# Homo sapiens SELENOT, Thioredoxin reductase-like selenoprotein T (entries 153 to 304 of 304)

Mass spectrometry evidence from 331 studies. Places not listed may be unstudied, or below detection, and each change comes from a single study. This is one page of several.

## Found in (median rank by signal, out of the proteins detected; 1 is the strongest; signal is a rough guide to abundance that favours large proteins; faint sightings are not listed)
* coronary artery endothelial cells; #3200 of 4800 (1 study)
* N/TERT-1 keratinocytes; #3800 of 6900 (1 study)
* Ramos cells; #3800 of 6700 (2 studies, 3400 to 4100)
* endothelial colony forming cells; #4200 of 8300 (1 study)
* Jurkat cells; #4000 of 7500 (6 studies, 3300 to 5500)
* Huh7 cells; #4100 of 7800 (6 studies, 2500 to 6200)
* LNCaP cells; #3800 of 6600 (3 studies, 3600 to 5100)
* induced pluripotent stem cells; #4200 of 7900 (9 studies, middle half 3800 to 4700)
* blastocyst; #3600 of 5800 (1 study)
* brain endothelial cells; #4400 of 8500 (1 study)
* cardiac organoids; #3400 of 5100 (2 studies, 2300 to 4500)
* SNU-C5 cells (Homo sapiens with Escherichia coli); #4500 of 9100 (1 study)
* OV231 cells; #4000 of 7200 (1 study)
* organotypic epidermis; #3900 of 6700 (1 study)
* D283 Med cells; #4700 of 9600 (1 study)
* Capan-2 cells; #3400 of 4900 (1 study)
* iPSC-derived astrocytes; #4000 of 6900 (3 studies, 3200 to 4700)
* SK-N-BE(2) cells; #4200 of 7600 (1 study)
* embryonic stem cells; #4100 of 7200 (3 studies, 3900 to 5600)
* foreskin fibroblasts; #4600 of 9000 (1 study)
* SU.86.86 cells; #4300 of 7900 (1 study)
* bronchial epithelial cells (Homo sapiens with Severe acute respiratory syndrome-related coronavirus); #3600 of 5400 (1 study)
* mobilized peripheral blood CD34+ cells; #4400 of 8300 (1 study)
* TT cells; #4400 of 8100 (1 study)
* PSN1 cells; #4600 of 8900 (1 study)
* bronchial epithelial cells; #3600 of 5500 (1 study)
* GP2d cells; #3800 of 6200 (1 study)
* HEK293T cells; #4200 of 7200 (7 studies, 2500 to 5900)
* SNU-C5 cells; #4400 of 8000 (1 study)
* skin organoid epidermis; #4100 of 7100 (1 study)
* cholangiocytes; #4300 of 7500 (1 study)
* HFF-1 cells (Homo sapiens with Human betaherpesvirus 5); #3500 of 5100 (1 study)
* HMC3 cells; #4500 of 8100 (2 studies, 4300 to 4600)
* AMO-1 cells; #3600 of 5300 (1 study)
* temporal cortex; #3700 of 5300 (1 study)
* prostate cancer organoids; #4200 of 7100 (1 study)
* peripheral blood leukemia cells; #3800 of 5800 (1 study)
* bronchial epithelial cells (Homo sapiens with Severe acute respiratory syndrome coronavirus 2); #3700 of 5400 (1 study)
* left ventricle; #4200 of 6700 (2 studies, 3700 to 4600)
* hippocampal graft (Homo sapiens with Mus musculus); #4500 of 7600 (1 study)
* LS1034 cells; #4500 of 7900 (1 study)
* ovarian tumor; #4400 of 7300 (3 studies, 3500 to 5000)
* LS180 cells; #5400 of 11000 (1 study)
* K562 cells; #4100 of 6200 (1 study)
* articular chondrocytes; #4400 of 7200 (1 study)
* H460 cells; #4200 of 6500 (1 study)
* U-87 MG cells; #4500 of 7400 (1 study)
* PC-3 cells; #4600 of 7500 (5 studies, 2800 to 5100)
* NCI-H2030 cells; #4200 of 6200 (1 study)
* DKFZ-BT66 cells; #4000 of 5700 (1 study)
* AML cells; #4200 of 6300 (2 studies, 3800 to 4600)
* HCT116 cells; #4500 of 7200 (7 studies, 2500 to 5900)
* K029A cells; #4300 of 6600 (1 study)
* KM12SM cells; #4400 of 6700 (1 study)
* kidney tubulointerstitium; #4400 of 6800 (1 study)
* liver spheroids; #4100 of 5900 (1 study)
* Caco-2 cells; #4300 of 6300 (2 studies, 3600 to 5000)
* HEK293 cells; #4700 of 7700 (11 studies, middle half 4300 to 5000)
* medulloblastoma; #4900 of 8200 (1 study)
* breast; #4600 of 7300 (1 study)
* medulloblastoma tumor; #5000 of 8300 (1 study)
* gastric cancer cell lines; #4800 of 7500 (1 study)
* colon organoids; #4800 of 7400 (1 study)
* HFF-1 cells; #4800 of 7200 (2 studies, 3700 to 5800)
* lentoid bodies; #5300 of 8700 (1 study)
* EBC-1 cells; #4800 of 7100 (1 study)
* MDA-MB-468 cells; #6000 of 11000 (1 study)
* lymphoma cell lines; #5600 of 9100 (1 study)
* Caco-2 cells (Homo sapiens with Severe acute respiratory syndrome coronavirus 2); #5000 of 7400 (1 study)
* retinal pigment epithelium; #5000 of 7100 (1 study)
* 22Rv1 cells; #5100 of 7300 (1 study)
* embryoid bodies; #6600 of 9500 (1 study)

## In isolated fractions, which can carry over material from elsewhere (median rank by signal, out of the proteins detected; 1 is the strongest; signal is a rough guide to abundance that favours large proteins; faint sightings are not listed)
* P493-6 cells, membranes; #150 of 2700 (1 study)
* Kelly cells, plasma membrane; #830 of 3400 (1 study)
* NB-EBC1 cells, plasma membrane; #1000 of 5000 (1 study)
* retina, RIPA buffer extract; #1000 of 4600 (1 study)
* SHEP21N cells, membranes; #880 of 3200 (1 study)
* SK-N-BE(2)-C cells, plasma membrane; #1100 of 4900 (1 study)
* metastatic melanoma tissue, extracellular vesicles; #1400 of 6000 (1 study)
* IMR-90 cells, insoluble fraction; #2000 of 7300 (1 study)

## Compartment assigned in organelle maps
* endoplasmic reticulum; Flp-In 293 cells, MRC-5 cells, HEK293 cells, iNeurons

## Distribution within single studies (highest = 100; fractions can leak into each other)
* HCC1937 cells 100, HCC2157 cells 85, SUM185PE cells 78, MDA-MB-453 cells 72, down to MDA-MB-231 cells 43
* foreskin fibroblasts 100, embryonic stem cells 57, embryoid bodies 54
* Kasumi-10 cells 100, TALL-104 cells 76, MHH-CALL-3 cells 74, CCRF-SB cells 70, down to HAL-01 cells 34
* TT cells 100, SU.86.86 cells 89, KYSE-270 cells 27, COR-L24 cells 13
* CAL-33 cells 100, SK-N-AS cells 35, HEK293T cells 26, Jurkat cells 17
* MCF7 cells 100, LPS141 cells 84, A431 cells 76, SK-MEL-2 cells 71, down to K562 cells 11
* NOMO-1 cells 100, MOLM-16 cells 82, K562 cells 22
* fractions of MDA-MB-231 cells: motile vesicles 100, large extracellular vesicles 77, blebbisomes 18, small extracellular vesicles 1

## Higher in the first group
* BRAF-inhibitor-resistant human A375R melanoma cells selected with PLX4032 vs human A375 melanoma cells; BRAF-inhibitor-resistant A375R vs parental A375, both DMSO-treated: 1.8x (n=4)
* human ASC/TERT1 adipose-derived mesenchymal stem cells carrying an empty vector; osteogenic induction for 14 days vs growth medium (day 0), mock control cells: 3.6x (n=3)
* surgically resected breast tissue from patients with triple-negative breast cancer; triple-negative breast tumor vs matched adjacent non-tumor tissue: 1.6x (n=9)
* 10-week cortical organoids differentiated from human induced pluripotent stem cells vs human induced pluripotent stem cells (UCLiOO017-A-1 line); cortical organoids (IDMA medium) vs undifferentiated iPSCs: 1.9x (n=3)
* 10-week cortical organoids differentiated from human induced pluripotent stem cells vs human induced pluripotent stem cells (UCLiOO017-A-1 line); cortical organoids (BrainPhys medium) vs undifferentiated iPSCs: 2.9x (n=3)
* cultured human cells (FamC set); Torin plus ATR inhibitor vs Torin alone: 1.3x (n=4)
* adipocytes differentiated in culture from stromal vascular fraction cells of human subcutaneous adipose tissue; rosiglitazone vs solvent control: 2.1x (n=7)
* human HEK293T cells; chronic heat stress 39 °C for 1 day vs 37 °C, wild type: 1.6x (n=3)
* human HEK293T cells; chronic heat stress 39 °C for 1 day vs 37 °C, Hsp90α knockout: 1.6x (n=3)
* human HEK293T cells; chronic heat stress 39 °C for 1 day vs 37 °C, Hsp90β knockout: 1.5x (n=3)
* human HFF-1 foreskin fibroblasts; HCMV infection (72 h) vs mock, in wild-type cells: 1.6x (n=4)
* proliferative early-passage human IMR90 lung fibroblasts; Inflachromene (5 days) vs untreated: 2.3x (n=3)
* human iPSC-derived cells carrying doxycycline-inducible NGN2, cultured feeder-free; day 7 of neuronal induction vs undifferentiated iPSCs: 1.8x (n=3)
* human iPSC-derived cells carrying doxycycline-inducible NGN2, cultured feeder-free; day 14 of neuronal induction vs undifferentiated iPSCs: 1.9x (n=3)
* human iPSC-derived cardiomyocytes; day 60 vs day 5 of maturation, wild type: 3.7x (n=3)
* human iPSC-derived cardiomyocytes; day 60 vs day 5 of maturation, cTnC D65A mutant: 3.6x (n=3)
* human induced pluripotent stem cells differentiated into keratinocytes in culture; day 17 of differentiation vs day 0: 1.5x (n=5)
* human KOLF2.1J iPSCs differentiated into neurons in culture; day 7 of neuronal differentiation vs undifferentiated iPSCs: 2.1x (n=5)
* human KOLF2.1J iPSCs differentiated into neurons in culture; day 10 of neuronal differentiation vs undifferentiated iPSCs: 2.4x (n=5)
* human KOLF2.1J iPSCs differentiated into neurons in culture; day 14 of neuronal differentiation vs undifferentiated iPSCs: 3x (n=5)
* human KOLF2.1J iPSCs differentiated into neurons in culture; day 21 of neuronal differentiation vs undifferentiated iPSCs: 2.3x (n=5)
* human KOLF2.1J iPSCs differentiated into neurons in culture; day 28 of neuronal differentiation vs undifferentiated iPSCs: 2.3x (n=5)
* human Jurkat T cells; activation for 18 h vs unstimulated: 1.6x (n=3)
* human LNCaP cells; compound T (48 h) vs DMSO: 2.1x (n=3)
* human MCF7 breast cancer cells; STARD7 shRNA knockdown vs control shRNA: 1.7x (n=3)
* human MDA-MB-231 triple-negative breast cancer cells; cisplatin-resistant vs cisplatin-sensitive: 1.7x (n=3)
* human NCI-H929 multiple myeloma cells; KANSL2 overexpression vs empty-vector control: 1.3x (n=4)
* human ReNcell neural stem cells differentiated into neurons; day 3 vs day 0 of neuronal induction, 3D culture: 1.4x (n=2)
* human ReNcell neural stem cells differentiated into neurons; day 8 vs day 0 of neuronal induction, 3D culture: 1.7x (n=2)
* human ReNcell neural stem cells differentiated into neurons; day 18 vs day 0 of neuronal induction, 3D culture: 1.6x (n=2)
* human RPE1 cells arrested in G1 with palbociclib; palbociclib 6 days vs 2 days: 1.5x (n=3)
* human RPE1 cells arrested in G1 with palbociclib; palbociclib alone (enlarged) vs palbociclib plus Torin1 for 6 days: 1.4x (n=3)
* PMA-differentiated human THP-1 macrophages vs human THP-1 cells; PMA-differentiated M0 macrophages vs undifferentiated THP-1 monocytes: 1.6x (n=3)

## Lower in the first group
* human 22Rv1 prostate cancer cells vs human RWPE-1 benign prostate epithelial cells; 22Rv1 prostate cancer cells vs benign RWPE-1 cells, both in MEM: 3.8x (n=3)
* cultured human cells (FamC set); Torin vs DMSO: 1.5x (n=4)
* human HT-29 colorectal adenocarcinoma cells; 25 µM mitragynine (24 h) vs DMSO vehicle: 1.7x (n=5)
* human HT-29 colorectal adenocarcinoma cells; 50 µM mitragynine (24 h) vs DMSO vehicle: 1.7x (n=5)
* proliferative early-passage human IMR90 lung fibroblasts; serum starvation (0.01% FBS, 1 day) vs complete medium: 4.2x (n=3)
* H9 human embryonic stem cells differentiating into induced neurons by NGN2 induction; day 8 vs day 0 of neuronal differentiation: 1.3x (n=2)
* kidney organoids differentiated from human induced pluripotent stem cells; day 34 vs day 22 of differentiation: 2.1x (n=3)
* immortalized human KM155C25 skeletal muscle satellite cells; differentiation day 3 (72 h) vs proliferating myoblasts (day -1): 1.3x (n=3)
* immortalized human KM155C25 skeletal muscle satellite cells; differentiation day 4 (96 h) vs proliferating myoblasts (day -1): 1.4x (n=3)
* liver tissue from patients with hepatocellular carcinoma; hepatocellular carcinoma tumor vs adjacent non-tumor tissue: 1.8x (n=124)
* human LNCaP prostate cancer cells vs human RWPE-1 benign prostate epithelial cells; LNCaP prostate cancer cells vs benign RWPE-1 cells, both in MEM: 1.7x (n=3)
* human OE33 oesophageal adenocarcinoma cells; radioresistant OE33R vs parental radiosensitive OE33P: 2.4x (n=4)
* human PC3 prostate cancer cells vs human RWPE-1 benign prostate epithelial cells; PC3 prostate cancer cells vs benign RWPE-1 cells, both in MEM: 2.3x (n=3)
* in vitro differentiated human SGBS adipocytes; 10 µM TBBPA vs DMSO (4 days): 1.5x (n=4)
* human SH-SY5Y neuroblastoma cells; differentiated vs undifferentiated, wild type: quantified only in Undiff WT (n=3)
* human SH-SY5Y neuroblastoma cells; differentiation for 10 days vs undifferentiated, wild type: 6.1x (n=3)

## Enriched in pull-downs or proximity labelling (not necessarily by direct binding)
* streptavidin pull-downs of biotinylated proteins from human HEK293T cells transiently expressing APEX2 fusion proteins; GPER1-APEX2 proximity labelling vs APEX2-NES control: 44x (n=3)
* streptavidin pull-downs of biotinylated proteins from human HEK293T cells transiently expressing APEX2 fusion proteins; GPER1-APEX2 with estradiol vs APEX2-NES control: 45x (n=3)
* Af1521 macrodomain pull-downs from human HEK293T cells expressing YFP-PARP14 vs empty control-bead pull-downs from human HEK293T cells expressing YFP-PARP14; Af1521 beads vs empty beads, with wild-type PARP14 expressed: quantified only in WT Af1521 (n=5, technical repeats)
* streptavidin pull-downs from human cells with doxycycline-induced NRAS Q61R expression after 14 days of senescence induction; 673A-Ald probe pull-down vs DMSO no-probe control: quantified only in 673A-Ald probe (n=4)
* streptavidin pull-downs from human cells with doxycycline-induced NRAS Q61R expression after 14 days of senescence induction; 673A-MA probe pull-down vs DMSO no-probe control: quantified only in 673A-MA probe (n=4)
* biotin-azide Neutravidin pull-downs of photo-crosslinked probe-labelled proteins from human SJSA-1 cells; OB-b3 probe (1 µM) vs null probe (20 µM): quantified only in OB-b3 probe (n=4)
* biotin-azide Neutravidin pull-downs of photo-crosslinked probe-labelled proteins from human SJSA-1 cells; OP-1 probe (10 µM) vs null probe (20 µM): quantified only in OP-1 probe (n=4)

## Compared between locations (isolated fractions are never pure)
* extracellular vesicles isolated by density gradient from postmortem brain tissue of individuals with Alzheimer's disease; density fraction 7 (mitochondria-enriched EVs) vs fraction 4 (endo-lysosomal-enriched EVs): 1.6x higher (n=8)
* Homo sapiens CD4+ T cells; membrane/organelle fraction vs cytosol, resting cells: 3.9x higher (n=3)
* cortical brain tissue of healthy adult humans; isolated cerebral vessels vs bulk cortical tissue: 7.2x higher (n=4)
* Homo sapiens; foreskin fibroblasts vs H9 embryonic stem cells: 1.8x higher (n=3)
* Homo sapiens; HLE cells vs PH5CH hepatocytes: 2.7x lower (n=3)
* extracellular vesicles from human MDA-MB-231 breast cancer cells; MoVes vs small EVs: 62x higher (n=3)
* human neural stem cells; nucleus vs cytosol: 1.5x higher (n=4)